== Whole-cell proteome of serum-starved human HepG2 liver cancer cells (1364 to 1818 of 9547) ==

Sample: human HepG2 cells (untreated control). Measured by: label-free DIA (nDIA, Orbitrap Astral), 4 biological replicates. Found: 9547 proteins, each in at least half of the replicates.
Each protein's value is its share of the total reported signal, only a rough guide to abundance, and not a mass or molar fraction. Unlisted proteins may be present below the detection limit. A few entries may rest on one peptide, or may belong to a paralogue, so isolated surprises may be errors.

- Cytochrome b-c1 complex subunit 8 (UQCRQ) — 0.013%
- tRNA methyltransferase 10 homolog C (TRMT10C) — 0.013%
- NEDD8-conjugating enzyme Ubc12 (UBE2M) — 0.013%
- Protein canopy homolog 2 (CNPY2) — 0.013%
- Large ribosomal subunit protein eL43 (RPL37A) — 0.013%
- Transducin beta-like protein 3 (TBL3) — 0.013%
- Large ribosomal subunit protein eL42 (RPL36A) — 0.013%
- Cytoplasmic dynein 1 light intermediate chain 2 (DYNC1LI2) — 0.013%
- Coactosin-like protein (COTL1) — 0.013%
- Ribosome maturation protein SBDS (SBDS) — 0.013%
- Mitochondrial import receptor subunit TOM70 (TOMM70) — 0.013%
- U3 small nucleolar RNA-associated protein NOL7 (NOL7) — 0.013%
- Diablo IAP-binding mitochondrial protein (DIABLO) — 0.013%
- Cysteine--tRNA ligase, cytoplasmic (CARS1) — 0.013%
- Protein PBDC1 (PBDC1) — 0.013%
- Signal recognition particle subunit SRP68 (SRP68) — 0.013%
- Galectin-3-binding protein (LGALS3BP) — 0.013%
- Calpain small subunit 1 (CAPNS1) — 0.013%
- Y-box-binding protein 3 (YBX3) — 0.013%
- Protein LYRIC (MTDH) — 0.013%
- Regulator of nonsense transcripts 1 (UPF1) — 0.013%
- ATP-dependent RNA helicase DDX42 (DDX42) — 0.013%
- Scaffold attachment factor B1 (SAFB) — 0.013%
- NADH dehydrogenase [ubiquinone] 1 alpha subcomplex subunit 13 (NDUFA13) — 0.013%
- Small glutamine-rich tetratricopeptide repeat-containing protein alpha (SGTA) — 0.013%
- Host cell factor 1 (HCFC1) — 0.013%
- Polymerase delta-interacting protein 2 (POLDIP2) — 0.013%
- Aspartyl/asparaginyl beta-hydroxylase (ASPH) — 0.013%
- Nuclear pore glycoprotein p62 (NUP62) — 0.012%
- Ubiquitin domain-containing protein UBFD1 (UBFD1) — 0.012%
- 3-ketoacyl-CoA thiolase, peroxisomal (ACAA1) — 0.012%
- IST1 homolog (IST1) — 0.012%
- Serine/threonine-protein phosphatase PP1-beta catalytic subunit (PPP1CB) — 0.012%
- Ran-binding protein 3 (RANBP3) — 0.012%
- Peptidyl-tRNA hydrolase 2, mitochondrial (PTRH2) — 0.012%
- Ubiquilin-4 (UBQLN4) — 0.012%
- Mammalian ependymin-related protein 1 (EPDR1) — 0.012%
- WD40 repeat-containing protein SMU1 (SMU1) — 0.012%
- Heterogeneous nuclear ribonucleoprotein U-like protein 1 (HNRNPUL1) — 0.012%
- Oxaloacetate tautomerase FAHD1, mitochondrial (FAHD1) — 0.012%
- Myelin transcription factor 1-like protein (MYT1L) — 0.012%
- Protein PRRC1 (PRRC1) — 0.012%
- Dehydrogenase/reductase SDR family member 7 (DHRS7) — 0.012%
- 2'-5'-oligoadenylate synthase 2 (OAS2) — 0.012%
- GTPase NRas (NRAS) — 0.012%
- DNA replication licensing factor MCM5 (MCM5) — 0.012%
- Epithelial cell adhesion molecule (EPCAM) — 0.012%
- Protein RRP5 homolog (PDCD11) — 0.012%
- Cell division cycle and apoptosis regulator protein 1 (CCAR1) — 0.012%
- Protein transport protein Sec24D (SEC24D) — 0.012%
- Caspase-3 (CASP3) — 0.012%
- Large ribosomal subunit protein mL45 (MRPL45) — 0.012%
- Importin-9 (IPO9) — 0.012%
- ATP-dependent clpX-like chaperone, mitochondrial (CLPX) — 0.012%
- Exportin-T (XPOT) — 0.012%
- Clathrin interactor 1 (CLINT1) — 0.012%
- Signal transducer and activator of transcription 3 (STAT3) — 0.012%
- Protein disulfide-isomerase A5 (PDIA5) — 0.012%
- Filamin-C (FLNC) — 0.012%
- Calcium/calmodulin-dependent protein kinase type 1D (CAMK1D) — 0.012%
- Kinectin (KTN1) — 0.012%
- Ataxin-10 (ATXN10) — 0.012%
- NADH dehydrogenase [ubiquinone] 1 alpha subcomplex subunit 11 (NDUFA11) — 0.012%
- Pseudouridylate synthase 1 homolog (PUS1) — 0.012%
- Pyridoxal kinase (PDXK) — 0.012%
- Endoplasmic reticulum metallopeptidase 1 (ERMP1) — 0.012%
- Core histone macro-H2A.2 (MACROH2A2) — 0.012%
- 2-hydroxyacyl-CoA lyase 2 (ILVBL) — 0.012%
- Hydroxymethylglutaryl-CoA synthase, cytoplasmic (HMGCS1) — 0.012%
- Nuclear pore complex protein Nup155 (NUP155) — 0.012%
- Hepatoma-derived growth factor-related protein 2 (HDGFL2) — 0.012%
- Ras-related protein Rab-21 (RAB21) — 0.012%
- Dynein light chain 2, cytoplasmic (DYNLL2) — 0.012%
- Anamorsin (CIAPIN1) — 0.012%
- Spliceosome associated factor 3, U4/U6 recycling protein (SART3) — 0.012%
- ATPase family AAA domain-containing protein 3B (ATAD3B) — 0.012%
- Dipeptidyl peptidase 1 (CTSC) — 0.012%
- PEST proteolytic signal-containing nuclear protein (PCNP) — 0.012%
- Mevalonate kinase (MVK) — 0.012%
- Tyrosine-protein kinase Yes (YES1) — 0.012%
- Signal transducer and activator of transcription 1-alpha/beta (STAT1) — 0.012%
- ER membrane protein complex subunit 3 (EMC3) — 0.012%
- Galectin-3 (LGALS3) — 0.012%
- Protein phosphatase 1 regulatory subunit 7 (PPP1R7) — 0.012%
- HLA class I histocompatibility antigen, C alpha chain (HLA-C) — 0.012%
- Stomatin (STOM) — 0.012%
- Large ribosomal subunit protein uL22m (MRPL22) — 0.012%
- (E3-independent) E2 ubiquitin-conjugating enzyme (UBE2O) — 0.012%
- Protein flightless-1 homolog (FLII) — 0.012%
- Sorting nexin-9 (SNX9) — 0.012%
- PC4 and SFRS1-interacting protein (PSIP1) — 0.012%
- Programmed cell death protein 6 (PDCD6) — 0.012%
- Serine/threonine-protein kinase PAK 2 (PAK2) — 0.012%
- EF-hand and coiled-coil domain-containing protein 1 (EFCC1) — 0.012%
- Fermitin family homolog 1 (FERMT1) — 0.012%
- Nucleolar protein 9 (NOP9) — 0.012%
- Sialidase-1 (NEU1) — 0.012%
- Alanine aminotransferase 2 (GPT2) — 0.012%
- Proline-, glutamic acid- and leucine-rich protein 1 (PELP1) — 0.012%
- Histone deacetylase complex subunit SAP18 (SAP18) — 0.012%
- Replication factor C subunit 4 (RFC4) — 0.012%
- Glypican-3 (GPC3) — 0.012%
- Coxsackievirus and adenovirus receptor (CXADR) — 0.012%
- Ubiquitin-conjugating enzyme E2 D2 (UBE2D2) — 0.012%
- Polymerase delta-interacting protein 3 (POLDIP3) — 0.012%
- Twinfilin-1 (TWF1) — 0.012%
- Sorting and assembly machinery component 50 homolog (SAMM50) — 0.012%
- Phosphoribosyl pyrophosphate synthase-associated protein 1 (PRPSAP1) — 0.012%
- U5 small nuclear ribonucleoprotein 40 kDa protein (SNRNP40) — 0.012%
- Protein phosphatase methylesterase 1 (PPME1) — 0.012%
- Small ribosomal subunit protein mS39 (PTCD3) — 0.012%
- Phosphatidylinositol transfer protein beta isoform (PITPNB) — 0.012%
- CTP synthase 1 (CTPS1) — 0.012%
- Zinc finger CCHC domain-containing protein 3 (ZCCHC3) — 0.012%
- Ubiquitin-like modifier-activating enzyme 6 (UBA6) — 0.012%
- Acylglycerol kinase, mitochondrial (AGK) — 0.012%
- Urotensin-2 (UTS2) — 0.012%
- Argininosuccinate synthase (ASS1) — 0.012%
- Dipeptidyl peptidase 3 (DPP3) — 0.012%
- Dolichyl-diphosphooligosaccharide--protein glycosyltransferase subunit TMEM258 (TMEM258) — 0.012%
- Ras-related protein Rab-6A (RAB6A) — 0.012%
- Lanosterol 14-alpha demethylase (CYP51A1) — 0.012%
- Large ribosomal subunit protein mL37 (MRPL37) — 0.012%
- Mitochondrial adenyl nucleotide antiporter SLC25A24 (SLC25A24) — 0.012%
- AH receptor-interacting protein (AIP) — 0.012%
- Stearoyl-CoA desaturase (SCD) — 0.012%
- Large ribosomal subunit protein uL4m (MRPL4) — 0.012%
- Cleavage and polyadenylation specificity factor subunit 3 (CPSF3) — 0.012%
- Nuclear protein localization protein 4 homolog (NPLOC4) — 0.012%
- U2 small nuclear ribonucleoprotein B'' (SNRPB2) — 0.011%
- COP9 signalosome complex subunit 4 (COPS4) — 0.011%
- Rho guanine nucleotide exchange factor 6 (ARHGEF6) — 0.011%
- Nuclear pore membrane glycoprotein 210 (NUP210) — 0.011%
- 2-oxoglutarate dehydrogenase complex component E1 (OGDH) — 0.011%
- Nuclear pore complex protein Nup153 (NUP153) — 0.011%
- U6 snRNA-associated Sm-like protein LSm5 (LSM5) — 0.011%
- Unconventional myosin-Ic (MYO1C) — 0.011%
- Cytochrome b-c1 complex subunit 7 (UQCRB) — 0.011%
- Peptidyl-prolyl cis-trans isomerase-like 1 (PPIL1) — 0.011%
- Tropomodulin-3 (TMOD3) — 0.011%
- Pyruvate dehydrogenase protein X component, mitochondrial (PDHX) — 0.011%
- RANBP2-like and GRIP domain-containing protein 8 (RGPD8) — 0.011%
- Protein CDV3 homolog (CDV3) — 0.011%
- Inositol-3-phosphate synthase 1 (ISYNA1) — 0.011%
- Cell division cycle 5-like protein (CDC5L) — 0.011%
- High affinity copper uptake protein 1 (SLC31A1) — 0.011%
- Transgelin-2 (TAGLN2) — 0.011%
- Large ribosomal subunit protein mL40 (MRPL40) — 0.011%
- GTP-binding protein Rheb (RHEB) — 0.011%
- Golgi reassembly-stacking protein 2 (GORASP2) — 0.011%
- Serine/threonine-protein kinase 24 (STK24) — 0.011%
- Aminopeptidase N (ANPEP) — 0.011%
- Cullin-associated NEDD8-dissociated protein 2 (CAND2) — 0.011%
- Rab-like protein 6 (RABL6) — 0.011%
- STE20/SPS1-related proline-alanine-rich protein kinase (STK39) — 0.011%
- Lysosome membrane protein 2 (SCARB2) — 0.011%
- Glutathione S-transferase kappa 1 (GSTK1) — 0.011%
- NEDD8-activating enzyme E1 catalytic subunit (UBA3) — 0.011%
- MYG1 exonuclease (MYG1) — 0.011%
- Protein kinase C and casein kinase substrate in neurons protein 2 (PACSIN2) — 0.011%
- Calpain small subunit 2 (CAPNS2) — 0.011%
- Alpha-mannosidase 2 (MAN2A1) — 0.011%
- Hydroxysteroid dehydrogenase-like protein 2 (HSDL2) — 0.011%
- Sigma intracellular receptor 2 (TMEM97) — 0.011%
- Non-histone chromosomal protein HMG-14 (HMGN1) — 0.011%
- Transmembrane emp24 domain-containing protein 5 (TMED5) — 0.011%
- Flotillin-1 (FLOT1) — 0.011%
- Diphosphomevalonate decarboxylase (MVD) — 0.011%
- Interferon-induced, double-stranded RNA-activated protein kinase (EIF2AK2) — 0.011%
- ATP-binding cassette sub-family D member 3 (ABCD3) — 0.011%
- ATP-dependent DNA helicase Q1 (RECQL) — 0.011%
- CCAAT/enhancer-binding protein zeta (CEBPZ) — 0.011%
- Elongation factor Ts, mitochondrial (TSFM) — 0.011%
- Replication factor C subunit 2 (RFC2) — 0.011%
- CD63 antigen (CD63) — 0.011%
- Small ribosomal subunit protein bS1m (MRPS28) — 0.011%
- Aldo-keto reductase family 1 member C2 (AKR1C2) — 0.011%
- Translational activator of cytochrome c oxidase 1 (TACO1) — 0.011%
- Large ribosomal subunit protein uL3m (MRPL3) — 0.011%
- Ribonucleoprotein PTB-binding 1 (RAVER1) — 0.011%
- 5'-3' exonuclease PLD3 (PLD3) — 0.011%
- THUMP domain-containing protein 1 (THUMPD1) — 0.011%
- NADH dehydrogenase [ubiquinone] 1 beta subcomplex subunit 4 (NDUFB4) — 0.011%
- Villin-1 (VIL1) — 0.011%
- Deoxyribose-phosphate aldolase (DERA) — 0.011%
- 45 kDa calcium-binding protein (SDF4) — 0.011%
- NADH dehydrogenase [ubiquinone] 1 beta subcomplex subunit 3 (NDUFB3) — 0.011%
- AP-3 complex subunit delta-1 (AP3D1) — 0.011%
- Protein NipSnap homolog 2 (NIPSNAP2) — 0.011%
- Glycylpeptide N-tetradecanoyltransferase 2 (NMT2) — 0.011%
- Rab GDP dissociation inhibitor alpha (GDI1) — 0.011%
- Alcohol dehydrogenase 6 (ADH6) — 0.011%
- Heterogeneous nuclear ribonucleoprotein L-like (HNRNPLL) — 0.011%
- Replication factor C subunit 5 (RFC5) — 0.011%
- AP-1 complex subunit mu-1 (AP1M1) — 0.011%
- Lanosterol synthase (LSS) — 0.011%
- Calponin-2 (CNN2) — 0.011%
- Ras suppressor protein 1 (RSU1) — 0.011%
- Parathymosin (PTMS) — 0.011%
- THO complex subunit 2 (THOC2) — 0.011%
- Kinesin light chain 4 (KLC4) — 0.011%
- Structural maintenance of chromosomes flexible hinge domain-containing protein 1 (SMCHD1) — 0.011%
- PHD finger-like domain-containing protein 5A (PHF5A) — 0.011%
- Prolyl 3-hydroxylase 1 (P3H1) — 0.011%
- Elongin-C (ELOC) — 0.011%
- Nuclear pore complex protein Nup133 (NUP133) — 0.011%
- Splicing factor 45 (RBM17) — 0.011%
- 2-iminobutanoate/2-iminopropanoate deaminase (RIDA) — 0.011%
- Phosphoacetylglucosamine mutase (PGM3) — 0.011%
- Pyridoxal-dependent decarboxylase domain-containing protein 1 (PDXDC1) — 0.011%
- V-type proton ATPase subunit G 1 (ATP6V1G1) — 0.011%
- NADH dehydrogenase [ubiquinone] iron-sulfur protein 7, mitochondrial (NDUFS7) — 0.011%
- Glutamine amidotransferase-like class 1 domain-containing protein 3, mitochondrial (GATD3) — 0.011%
- Large ribosomal subunit protein mL39 (MRPL39) — 0.011%
- Enhancer of mRNA-decapping protein 4 (EDC4) — 0.011%
- U3 small nucleolar RNA-interacting protein 2 (RRP9) — 0.011%
- Calponin-3 (CNN3) — 0.011%
- Cleavage and polyadenylation specificity factor subunit 1 (CPSF1) — 0.011%
- NAD(P) transhydrogenase, mitochondrial (NNT) — 0.011%
- Protein Niban 2 (NIBAN2) — 0.011%
- Small ribosomal subunit protein uS10m (MRPS10) — 0.011%
- Hippocalcin-like protein 1 (HPCAL1) — 0.011%
- Solute carrier family 2, facilitated glucose transporter member 14 (SLC2A14) — 0.011%
- Peptide deformylase, mitochondrial (PDF) — 0.011%
- Glutathione S-transferase Mu 5 (GSTM5) — 0.011%
- Sulfide:quinone oxidoreductase, mitochondrial (SQOR) — 0.011%
- Exosome RNA helicase MTR4 (MTREX) — 0.011%
- Deoxyuridine 5'-triphosphate nucleotidohydrolase, mitochondrial (DUT) — 0.011%
- Methylmalonate-semialdehyde/malonate-semialdehyde dehydrogenase [acylating], mitochondrial (ALDH6A1) — 0.011%
- Transmembrane protein 126A (TMEM126A) — 0.011%
- Replication factor C subunit 3 (RFC3) — 0.011%
- Heme-binding protein 2 (HEBP2) — 0.011%
- Large ribosomal subunit protein mL41 (MRPL41) — 0.011%
- Ribosome biogenesis protein BOP1 (BOP1) — 0.011%
- Interferon regulatory factor 2-binding protein 2 (IRF2BP2) — 0.011%
- AP-2 complex subunit sigma (AP2S1) — 0.011%
- PDZ domain-containing protein GIPC3 (GIPC3) — 0.011%
- Serine/threonine-protein kinase VRK1 (VRK1) — 0.011%
- Vacuolar protein sorting-associated protein 29 (VPS29) — 0.011%
- Cyclin-dependent kinase 1 (CDK1) — 0.011%
- Guanine nucleotide-binding protein G(I)/G(S)/G(O) subunit gamma-5 (GNG5) — 0.011%
- Dystroglycan 1 (DAG1) — 0.011%
- MARCKS-related protein (MARCKSL1) — 0.011%
- Elongator complex protein 1 (ELP1) — 0.011%
- Large ribosomal subunit protein uL15m (MRPL15) — 0.011%
- Nicastrin (NCSTN) — 0.011%
- SPRY domain-containing protein 4 (SPRYD4) — 0.011%
- Glucosamine 6-phosphate N-acetyltransferase (GNPNAT1) — 0.011%
- NEDD4-binding protein 1 (N4BP1) — 0.011%
- Nuclear pore complex protein Nup98-Nup96 (NUP98) — 0.011%
- E3 ubiquitin-protein ligase HUWE1 (HUWE1) — 0.011%
- Small ribosomal subunit protein mS22 (MRPS22) — 0.011%
- mRNA export factor RAE1 (RAE1) — 0.011%
- Large ribosomal subunit protein uL14m (MRPL14) — 0.011%
- GDP-L-fucose synthase (GFUS) — 0.011%
- Cystathionine beta-synthase (CBS) — 0.011%
- Small ribosomal subunit protein mS31 (MRPS31) — 0.011%
- Glycerol-3-phosphate phosphatase (PGP) — 0.011%
- Serine/threonine-protein kinase PAK 1 (PAK1) — 0.011%
- Eukaryotic translation initiation factor 2A (EIF2A) — 0.01%
- Heat shock 70 kDa protein 4L (HSPA4L) — 0.01%
- Plasma serine protease inhibitor (SERPINA5) — 0.01%
- DNA-directed RNA polymerase II subunit RPB2 (POLR2B) — 0.01%
- Nucleolysin TIAR (TIAL1) — 0.01%
- 5'-nucleotidase (NT5E) — 0.01%
- CDP-diacylglycerol--inositol 3-phosphatidyltransferase (CDIPT) — 0.01%
- Glia maturation factor beta (GMFB) — 0.01%
- Probable ATP-dependent RNA helicase DDX23 (DDX23) — 0.01%
- Enolase-phosphatase E1 (ENOPH1) — 0.01%
- Serine/threonine-protein kinase Nek9 (NEK9) — 0.01%
- RNA-binding protein RO60 (RO60) — 0.01%
- Early endosome antigen 1 (EEA1) — 0.01%
- Nuclear pore complex protein Nup88 (NUP88) — 0.01%
- CXXC motif containing zinc binding protein (CZIB) — 0.01%
- Serine--tRNA ligase, mitochondrial (SARS2) — 0.01%
- Endoplasmic reticulum-Golgi intermediate compartment protein 1 (ERGIC1) — 0.01%
- Centromere protein V (CENPV) — 0.01%
- Hexokinase-2 (HK2) — 0.01%
- Cytoskeleton-associated protein 5 (CKAP5) — 0.01%
- U6 snRNA-associated Sm-like protein LSm8 (LSM8) — 0.01%
- Protein disulfide-isomerase TMX3 (TMX3) — 0.01%
- Exosome complex exonuclease RRP44 (DIS3) — 0.01%
- Rho-associated protein kinase 2 (ROCK2) — 0.01%
- Proto-oncogene tyrosine-protein kinase Src (SRC) — 0.01%
- C-terminal-binding protein 1 (CTBP1) — 0.01%
- Acetyl-CoA carboxylase 1 (ACACA) — 0.01%
- Cystathionine gamma-lyase (CTH) — 0.01%
- Protein PRRC2C (PRRC2C) — 0.01%
- Protein BUD31 homolog (BUD31) — 0.01%
- Golgi resident protein GCP60 (ACBD3) — 0.01%
- Omega-amidase NIT2 (NIT2) — 0.01%
- Histone-arginine methyltransferase CARM1 (CARM1) — 0.01%
- Peptidyl-prolyl cis-trans isomerase FKBP2 (FKBP2) — 0.01%
- Thioredoxin-related transmembrane protein 4 (TMX4) — 0.01%
- Bystin (BYSL) — 0.01%
- Prostaglandin E synthase 2 (PTGES2) — 0.01%
- Small ribosomal subunit protein uS2m (MRPS2) — 0.01%
- Golgi to ER traffic protein 4 homolog (GET4) — 0.01%
- Band 4.1-like protein 3 (EPB41L3) — 0.01%
- Desmoplakin (DSP) — 0.01%
- DNA-directed RNA polymerases I and III subunit RPAC1 (POLR1C) — 0.01%
- Vesicle-associated membrane protein 3 (VAMP3) — 0.01%
- Vesicle-associated membrane protein-associated protein B/C (VAPB) — 0.01%
- Protein NDRG1 (NDRG1) — 0.01%
- Aldo-keto reductase family 1 member B10 (AKR1B10) — 0.01%
- Helicase MOV-10 (MOV10) — 0.01%
- Ras-related protein Rab-5B (RAB5B) — 0.01%
- Clusterin (CLU) — 0.01%
- Nuclear mitotic apparatus protein 1 (NUMA1) — 0.01%
- Selenide, water dikinase 1 (SEPHS1) — 0.01%
- cAMP-dependent protein kinase type II-beta regulatory subunit (PRKAR2B) — 0.01%
- Large ribosomal subunit protein mL44 (MRPL44) — 0.01%
- Tripeptidyl-peptidase 2 (TPP2) — 0.01%
- Cysteine desulfurase (NFS1) — 0.01%
- DNA mismatch repair protein Msh2 (MSH2) — 0.01%
- Protein-lysine N-trimethyltransferase SMYD5 (SMYD5) — 0.01%
- PDZ and LIM domain protein 5 (PDLIM5) — 0.01%
- Arf-GAP domain and FG repeat-containing protein 1 (AGFG1) — 0.01%
- N-alpha-acetyltransferase 50 (NAA50) — 0.01%
- NADH dehydrogenase [ubiquinone] 1 beta subcomplex subunit 11, mitochondrial (NDUFB11) — 0.01%
- SH3 domain-binding glutamic acid-rich-like protein 3 (SH3BGRL3) — 0.01%
- Alternative protein MKKS (MKKS) — 0.01%
- Nucleolar transcription factor 1 (UBTF) — 0.01%
- Bifunctional coenzyme A synthase (COASY) — 0.01%
- Far upstream element-binding protein 3 (FUBP3) — 0.01%
- Ribose-5-phosphate isomerase (RPIA) — 0.01%
- Laminin subunit beta-1 (LAMB1) — 0.01%
- Fructosamine-3-kinase (FN3K) — 0.01%
- Cysteine-rich protein 1 (CRIP1) — 0.01%
- Peptidyl-prolyl cis-trans isomerase FKBP9 (FKBP9) — 0.01%
- Negative elongation factor B (NELFB) — 0.01%
- UDP-N-acetylhexosamine pyrophosphorylase-like protein 1 (UAP1L1) — 0.01%
- Prefoldin subunit 3 (VBP1) — 0.01%
- Succinate--CoA ligase [ADP-forming] subunit beta, mitochondrial (SUCLA2) — 0.01%
- U3 small nucleolar ribonucleoprotein protein IMP4 (IMP4) — 0.01%
- Pre-mRNA 3'-end-processing factor FIP1 (FIP1L1) — 0.01%
- cAMP-dependent protein kinase catalytic subunit alpha (PRKACA) — 0.01%
- Autophagy-related protein 9A (ATG9A) — 0.01%
- NADH dehydrogenase [ubiquinone] 1 alpha subcomplex assembly factor 2 (NDUFAF2) — 0.01%
- Protein THEM6 (THEM6) — 0.01%
- AP-2 complex subunit mu (AP2M1) — 0.01%
- Vimentin (VIM) — 0.01%
- Monocarboxylate transporter 1 (SLC16A1) — 0.0099%
- Large ribosomal subunit protein mL46 (MRPL46) — 0.0099%
- Heme oxygenase 2 (HMOX2) — 0.0099%
- Splicing factor 3B subunit 6 (SF3B6) — 0.0099%
- Protein diaphanous homolog 1 (DIAPH1) — 0.0099%
- Calcium load-activated calcium channel (TMCO1) — 0.0099%
- Protein TFG (TFG) — 0.0099%
- RNA-binding protein FXR1 (FXR1) — 0.0099%
- RNA-binding protein 4B (RBM4B) — 0.0099%
- Voltage-gated monoatomic cation channel TMEM109 (TMEM109) — 0.0099%
- Ubiquitin carboxyl-terminal hydrolase 39 (USP39) — 0.0099%
- E3 ubiquitin-protein ligase UBR4 (UBR4) — 0.0099%
- Transcription factor BTF3 (BTF3) — 0.0099%
- EH domain-containing protein 2 (EHD2) — 0.0098%
- Pre-rRNA-processing protein TSR1 homolog (TSR1) — 0.0098%
- Large ribosomal subunit protein uL29m (MRPL47) — 0.0098%
- Pyruvate dehydrogenase phosphatase regulatory subunit, mitochondrial (PDPR) — 0.0098%
- CAAX prenyl protease 1 homolog (ZMPSTE24) — 0.0098%
- Serine hydrolase RBBP9 (RBBP9) — 0.0098%
- ADP-ribosylation factor 5 (ARF5) — 0.0098%
- Putative hydrolase DDAH2 (DDAH2) — 0.0098%
- Cyclin-dependent kinase 6 (CDK6) — 0.0098%
- RNA-binding protein FXR2 (FXR2) — 0.0098%
- Opioid growth factor receptor (OGFR) — 0.0098%
- U3 small nucleolar RNA-associated protein 14 homolog A (UTP14A) — 0.0098%
- Protein SON (SON) — 0.0098%
- Double-stranded RNA-specific adenosine deaminase (ADAR) — 0.0098%
- H/ACA ribonucleoprotein complex subunit 2 (NHP2) — 0.0098%
- Guanine nucleotide-binding protein-like 1 (GNL1) — 0.0098%
- Mitochondrial glutamate carrier 1 (SLC25A22) — 0.0098%
- Beta-hexosaminidase subunit alpha (HEXA) — 0.0098%
- DnaJ homolog subfamily C member 10 (DNAJC10) — 0.0097%
- U6 snRNA-associated Sm-like protein LSm6 (LSM6) — 0.0097%
- Ubiquitin-associated protein 2-like (UBAP2L) — 0.0097%
- COP9 signalosome complex subunit 6 (COPS6) — 0.0097%
- Mitochondrial carrier homolog 1 (MTCH1) — 0.0097%
- Splicing factor 3A subunit 2 (SF3A2) — 0.0097%
- Transmembrane emp24 domain-containing protein 4 (TMED4) — 0.0097%
- Protein cholesin (CHLSN) — 0.0097%
- Protein FAM136A (FAM136A) — 0.0097%
- Guanine nucleotide-exchange factor SEC12 (PREB) — 0.0097%
- U4/U6 small nuclear ribonucleoprotein Prp4 (PRPF4) — 0.0097%
- Neutral cholesterol ester hydrolase 1 (NCEH1) — 0.0097%
- Tubulin-folding cofactor B (TBCB) — 0.0097%
- Glutamate--cysteine ligase regulatory subunit (GCLM) — 0.0096%
- Nuclear cap-binding protein subunit 2 (NCBP2) — 0.0096%
- WD repeat-containing protein 36 (WDR36) — 0.0096%
- Large ribosomal subunit protein mL49 (MRPL49) — 0.0096%
- Perilipin-2 (PLIN2) — 0.0096%
- Ethylmalonyl-CoA decarboxylase (ECHDC1) — 0.0096%
- Methanethiol oxidase (SELENBP1) — 0.0096%
- Ribosome production factor 2 homolog (RPF2) — 0.0096%
- Large ribosomal subunit protein bL17m (MRPL17) — 0.0096%
- Desmoglein-2 (DSG2) — 0.0096%
- Lysophosphatidylserine lipase ABHD12 (ABHD12) — 0.0096%
- Protein LSM12 (LSM12) — 0.0096%
- SWI/SNF-related matrix-associated actin-dependent regulator of chromatin subfamily A member 5 (SMARCA5) — 0.0095%
- m7GpppX diphosphatase (DCPS) — 0.0095%
- Translocation protein SEC63 homolog (SEC63) — 0.0095%
- Asialoglycoprotein receptor 2 (ASGR2) — 0.0095%
- Nesprin-1 (SYNE1) — 0.0095%
- Endophilin-A1 (SH3GL2) — 0.0095%
- Junction plakoglobin (JUP) — 0.0095%
- Grancalcin (GCA) — 0.0095%
- Glutamate-rich WD repeat-containing protein 1 (GRWD1) — 0.0095%
- Translin-associated protein X (TSNAX) — 0.0095%
- Small ribosomal subunit protein eS4, Y isoform 1 (RPS4Y1) — 0.0095%
- SEC23-interacting protein (SEC23IP) — 0.0095%
- Splicing factor 3B subunit 4 (SF3B4) — 0.0094%
- Putative RNA-binding protein Luc7-like 1 (LUC7L) — 0.0094%
- Fructose-2,6-bisphosphatase TIGAR (TIGAR) — 0.0094%
- Large ribosomal subunit protein bL20m (MRPL20) — 0.0094%
- Nucleolar complex protein 4 homolog (NOC4L) — 0.0094%
- Amine oxidase [flavin-containing] A (MAOA) — 0.0094%
- Clathrin light chain B (CLTB) — 0.0094%
- Derlin-1 (DERL1) — 0.0094%
- Probable ATP-dependent RNA helicase DDX46 (DDX46) — 0.0094%
- NADH dehydrogenase [ubiquinone] 1 alpha subcomplex subunit 12 (NDUFA12) — 0.0094%
- 4-aminobutyrate aminotransferase, mitochondrial (ABAT) — 0.0093%
- Programmed cell death protein 4 (PDCD4) — 0.0093%
- DNA repair protein RAD50 (RAD50) — 0.0093%
- Protein FAM98A (FAM98A) — 0.0093%
- SNW domain-containing protein 1 (SNW1) — 0.0093%
- WD repeat-containing protein 75 (WDR75) — 0.0093%
- Transmembrane emp24 domain-containing protein 1 (TMED1) — 0.0093%
- Sorting nexin-6 (SNX6) — 0.0093%
- Adapter molecule crk (CRK) — 0.0093%
- Structural maintenance of chromosomes protein 1A (SMC1A) — 0.0093%
- Large ribosomal subunit protein uL23m (MRPL23) — 0.0093%
- DnaJ homolog subfamily A member 3, mitochondrial (DNAJA3) — 0.0093%
- E3 SUMO-protein ligase RanBP2 (RANBP2) — 0.0093%
- RNA-binding protein 42 (RBM42) — 0.0093%
- Tether containing UBX domain for GLUT4 (ASPSCR1) — 0.0093%
- Acyl-protein thioesterase 2 (LYPLA2) — 0.0093%
- DNA repair protein XRCC1 (XRCC1) — 0.0093%
- Glutamine synthetase (GLUL) — 0.0093%
- Stromal interaction molecule 1 (STIM1) — 0.0093%
- FAS-associated factor 2 (FAF2) — 0.0093%
- Epidermal growth factor receptor substrate 15-like 1 (EPS15L1) — 0.0093%
- Macrophage-capping protein (CAPG) — 0.0092%
- ELMO domain-containing protein 2 (ELMOD2) — 0.0092%
- Nardilysin (NRDC) — 0.0092%
- WD repeat-containing protein 3 (WDR3) — 0.0092%
- Translation initiation factor eIF2B subunit alpha (EIF2B1) — 0.0092%
- Pyridoxal phosphate homeostasis protein (PLPBP) — 0.0092%
- Ragulator complex protein LAMTOR1 (LAMTOR1) — 0.0092%
- SWI/SNF-related matrix-associated actin-dependent regulator of chromatin subfamily B member 1 (SMARCB1) — 0.0092%
- NAD kinase 2, mitochondrial (NADK2) — 0.0092%
- CCR4-NOT transcription complex subunit 1 (CNOT1) — 0.0092%
- Transducin beta-like protein 2 (TBL2) — 0.0092%
- Secretory carrier-associated membrane protein 3 (SCAMP3) — 0.0092%
- Prefoldin subunit 1 (PFDN1) — 0.0092%
- U3 small nucleolar RNA-associated protein 15 homolog (UTP15) — 0.0092%